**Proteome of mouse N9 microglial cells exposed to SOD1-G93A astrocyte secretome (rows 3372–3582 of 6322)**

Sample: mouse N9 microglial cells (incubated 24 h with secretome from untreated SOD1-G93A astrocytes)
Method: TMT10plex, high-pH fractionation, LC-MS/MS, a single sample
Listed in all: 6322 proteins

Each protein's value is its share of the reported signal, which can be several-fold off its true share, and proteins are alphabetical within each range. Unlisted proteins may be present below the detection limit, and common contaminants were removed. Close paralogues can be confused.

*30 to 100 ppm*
Gene	Protein name
ABCG2	ATP-binding cassette sub-family G member 2
Abhd11	sn-1-specific diacylglycerol lipase ABHD11
ACOT13	Acyl-coenzyme A thioesterase 13
Actr10	Actin-related protein 10
ADCK5	Uncharacterized aarF domain-containing protein kinase 5
AGFG2	Arf-GAP domain and FG repeat-containing protein 2
AGPAT1	1-acyl-sn-glycerol-3-phosphate acyltransferase
Ahsa2	Activator of 90 kDa heat shock protein ATPase homolog 2
Akap1	A-kinase anchor protein 1, mitochondrial
AOX1	Aldehyde oxidase 1
AP3S1	AP-3 complex subunit sigma-1
Apoo	MICOS complex subunit Mic26
Araf	Serine/threonine-protein kinase A-Raf
Arhgap18	Rho GTPase-activating protein 18
ARHGEF11	Protein Arhgef11
Arpc1a	Actin-related protein 2/3 complex subunit 1A
ATP6AP2	Renin receptor
Bcl2l13	Bcl-2-like protein 13
Casp7	Caspase-7
Cdk14	Cyclin-dependent kinase 14
CDK4	Cyclin-dependent kinase 4
Cdkn2aip	CDKN2A-interacting protein
Cemip	Cell migration-inducing and hyaluronan-binding protein
Chmp4b	Charged multivesicular body protein 4b
CLEC4E	C-type lectin domain family 4 member E
Clpp	ATP-dependent Clp protease proteolytic subunit, mitochondrial
Cnpy3	Protein canopy homolog 3
Cog1	Conserved oligomeric Golgi complex subunit 1
COL6A3	Protein Col6a3
COMMD10	COMM domain containing 10, isoform CRA_c
Cul7	Cullin-7
Dcakd	Dephospho-CoA kinase domain-containing protein
Dcun1d5	DCN1-like protein 5
Ddah2	Putative hydrolase DDAH2
Dglucy	Protein 9030617O03Rik
Dhx33	ATP-dependent RNA helicase DHX33
Dmd	Dystrophin
DNAJB6	DnaJ homolog subfamily B member 6
DUSP3	Dual-specificity protein phosphatase 3
Dynll2	Dynein light chain 2, cytoplasmic
Ears2	Nondiscriminating glutamyl-tRNA synthetase EARS2, mitochondrial
Eif2d	Eukaryotic translation initiation factor 2D
Eif2s3y	Eukaryotic translation initiation factor 2 subunit 3, Y-linked
Eif4a2	Eukaryotic initiation factor 4A-II
Emd	Emerin
Ep400	E1A-binding protein p400
Etv6	Transcription factor ETV6
Exog	Nuclease EXOG, mitochondrial
FBXL18	Protein Fbxl18
Flot1	Flotillin-1
Fuca1	Tissue alpha-L-fucosidase
Fyco1	FYVE and coiled-coil domain-containing protein 1
Gabarapl2	Gamma-aminobutyric acid receptor-associated protein-like 2
Gba2	Non-lysosomal glucosylceramidase
Gdpd1	Lysophospholipase D GDPD1
Gga2	ADP-ribosylation factor-binding protein GGA2
GGCX	Gamma-glutamyl carboxylase
GGPS1	Geranylgeranyl pyrophosphate synthase
Glce	D-glucuronyl C5-epimerase
Glrx2	Glutaredoxin-2, mitochondrial
Glrx5	Glutaredoxin-related protein 5, mitochondrial
GM2A	GM2 ganglioside activator protein
Gnaq	Guanine nucleotide-binding protein G(q) subunit alpha
Gnb1	Guanine nucleotide-binding protein G(I)/G(S)/G(T) subunit beta-1
Gnptab	N-acetylglucosamine-1-phosphotransferase subunits alpha/beta
GORASP2	Golgi reassembly stacking protein 2, isoform CRA_d
GTF2A2	Transcription initiation factor IIA subunit 2
GTF3C3	General transcription factor IIIC, polypeptide 3
Hdac6	Protein deacetylase HDAC6
Hibadh	3-hydroxyisobutyrate dehydrogenase, mitochondrial
Hmga1	High mobility group protein HMG-I/HMG-Y
Hmgb3	High mobility group protein B3
Htra2	Serine protease HTRA2, mitochondrial
Kdm6a	Lysine-specific demethylase 6A
Kras	GTPase KRas
L3hypdh	Trans-L-3-hydroxyproline dehydratase
Lemd2	LEM domain-containing protein 2
LGMN	Legumain
LIAS	Lipoyl synthase, mitochondrial
LIMCH1	LIM and calponin homology domains-containing protein 1
Lipt2	Octanoyl-[acyl-carrier-protein]:protein N-octanoyltransferase LIPT2, mitochondrial
Lpcat3	Lysophospholipid acyltransferase 5
Lrrc41	Leucine-rich repeat-containing protein 41
Lsm3	U6 snRNA-associated Sm-like protein LSm3
LYST	Lysosomal trafficking regulator, isoform CRA_a
MAN1C1	alpha-1,2-Mannosidase
Mapk9	Mitogen-activated protein kinase 9
Meak7	MTOR-associated protein MEAK7
Med1	Mediator of RNA polymerase II transcription subunit 1
MED16	Mediator of RNA polymerase II transcription subunit 16
Med17	Mediator of RNA polymerase II transcription subunit 17
MED25	Mediator of RNA polymerase II transcription subunit 25
Mepce	7SK snRNA methylphosphate capping enzyme
Mettl26	Methyltransferase-like 26
Mgat2	Alpha-1,6-mannosyl-glycoprotein 2-beta-N-acetylglucosaminyltransferase
Mical1	[F-actin]-monooxygenase MICAL1
Mipep	Mitochondrial intermediate peptidase
Mrpl20	Large ribosomal subunit protein bL20m
Mrpl21	Large ribosomal subunit protein bL21m
Mrpl28	Large ribosomal subunit protein bL28m
Mrpl32	Large ribosomal subunit protein bL32m
MRPL40	39S ribosomal protein L40, mitochondrial
Mrpl55	Large ribosomal subunit protein mL55
Mrps18b	Small ribosomal subunit protein mS40
Mrps2	Small ribosomal subunit protein uS2m
Mtmr9	Myotubularin-related protein 9
Myadm	Myeloid-associated differentiation marker
Ndufa8	NADH dehydrogenase [ubiquinone] 1 alpha subcomplex subunit 8
Ndufb11	NADH dehydrogenase [ubiquinone] 1 beta subcomplex subunit 11, mitochondrial
Nek7	Serine/threonine-protein kinase Nek7
Nfx1	Transcriptional repressor NF-X1
Nlrp3	NACHT, LRR and PYD domains-containing protein 3
Npm3	Nucleoplasmin-3
NT5C2	Cytosolic purine 5'-nucleotidase
NT5DC2	5'-nucleotidase domain containing 2
Nubp1	Cytosolic Fe-S cluster assembly factor NUBP1
Nudt9	ADP-ribose pyrophosphatase, mitochondrial
Nup43	Nucleoporin Nup43
NUP62	Nuclear pore glycoprotein p62
Osgep	tRNA N6-adenosine threonylcarbamoyltransferase
Otulinl	Inactive ubiquitin thioesterase OTULINL
PAK1	Serine/threonine-protein kinase PAK 1
PANK3	Pantothenate kinase 3
PAPD5	Non-canonical poly(A) RNA polymerase PAPD5
Pcif1	mRNA (2'-O-methyladenosine-N(6)-)-methyltransferase
Pcyox1l	Prenylcysteine oxidase 1-like
Pef1	Peflin
PFDN4	Prefoldin subunit 4
Pgm5	Phosphoglucomutase-like protein 5
Phf2	Lysine-specific demethylase PHF2
Pih1d1	PIH1 domain-containing protein 1
Pisd	Phosphatidylserine decarboxylase proenzyme, mitochondrial
Pkd2	Polycystin-2
Pls1	Plastin-1
Plxna1	Plexin-A1
Pnisr	Arginine/serine-rich protein PNISR
Pnpla8	Calcium-independent phospholipase A2-gamma
POFUT1	GDP-fucose protein O-fucosyltransferase 1
Polr2h	DNA-directed RNA polymerases I, II, and III subunit RPABC3
POLRMT	DNA-directed RNA polymerase
PPP1R8	Nuclear inhibitor of protein phosphatase 1
Ppp2ca	Serine/threonine-protein phosphatase 2A catalytic subunit alpha isoform
Prkag1	5'-AMP-activated protein kinase subunit gamma-1
PRKCA	Protein kinase C
Prps1l3	Protein Prps1l3
PUM2	Pumilio homolog 2
Pxdn	Peroxidasin homolog
Q91WD4	UPF0415 protein C7orf25 homolog
Rab12	Ras-related protein Rab-12
Rab21	Ras-related protein Rab-21
RAB4B	RAB4B, member RAS oncogene family
Ralbp1	RalA-binding protein 1
Rangrf	Ran guanine nucleotide release factor
Rasa2	Ras GTPase-activating protein 2
Rbm27	RNA-binding protein 27
Rnf2	E3 ubiquitin-protein ligase RING2
Rnf7l	Protein Gm7075
RTN4IP1	Reticulon 4 interacting protein 1
S100a10	Protein S100-A10
SCAMP1	Secretory carrier membrane protein 1
Sdf4	45 kDa calcium-binding protein
Sec14l1	SEC14-like protein 1
Setd2	Histone-lysine N-methyltransferase SETD2
Setd7	Histone-lysine N-methyltransferase SETD7
SF3A2	Splicing factor 3A subunit 2
Sfxn5	Sideroflexin-5
Slc35f6	Solute carrier family 35 member F6
Smarcb1	SWI/SNF-related matrix-associated actin-dependent regulator of chromatin subfamily B member 1
Snap47	Synaptosomal-associated protein 47
SNX3	Sorting nexin 3
Spg21	Maspardin
Ssr3	Translocon-associated protein subunit gamma
Stim1	Stromal interaction molecule 1
Stk38l	Serine/threonine-protein kinase 38-like
Strn	Striatin
SUMF1	Sulfatase-modifying factor 1
SUPT3	Protein Supt3
Syap1	Synapse-associated protein 1
Sypl1	Synaptophysin-like protein 1
TAF6	Transcription initiation factor TFIID subunit 6
Taok1	non-specific serine/threonine protein kinase
Tax1bp1	Tax1-binding protein 1 homolog
Tbc1d2	TBC1 domain family member 2A
Tmem106a	Transmembrane protein 106A
Tmem135	Transmembrane protein 135
Tmem205	Transmembrane protein 205
Tmf1	TATA element modulatory factor
TRADD	TNFRSF1A-associated via death domain
Traf2	TNF receptor-associated factor 2
TRAPPC1	Trafficking protein particle complex 1, isoform CRA_b
Tsg101	Tumor susceptibility gene 101 protein
Ttc21b	Tetratricopeptide repeat protein 21B
TTC3	E3 ubiquitin-protein ligase TTC3
Ttc5	Tetratricopeptide repeat protein 5
Tut1	Speckle targeted PIP5K1A-regulated poly(A) polymerase
UBXN7	UBX domain-containing protein 7
Ufd1	Ubiquitin recognition factor in ER-associated degradation protein 1
UQCC2	Ubiquinol-cytochrome-c reductase complex assembly factor 2
USP8	Ubiquitin carboxyl-terminal hydrolase 8
Vamp3	Vesicle-associated membrane protein 3
Vipas39	Spermatogenesis-defective protein 39 homolog
Vps4a	Vacuolar protein sorting-associated protein 4A
Vwa3a	von Willebrand factor A domain-containing protein 3A
Wbp2	WW domain-binding protein 2
Wdr44	WD repeat-containing protein 44
Wdr6	tRNA (34-2'-O)-methyltransferase regulator WDR6
WIPI2	WD repeat domain phosphoinositide-interacting protein 2
Xrcc4	DNA repair protein XRCC4
YTHDF1	YTH domain family 1, isoform CRA_a
ZCCHC6	Terminal uridylyltransferase 7
Zyg11b	Protein zyg-11 homolog B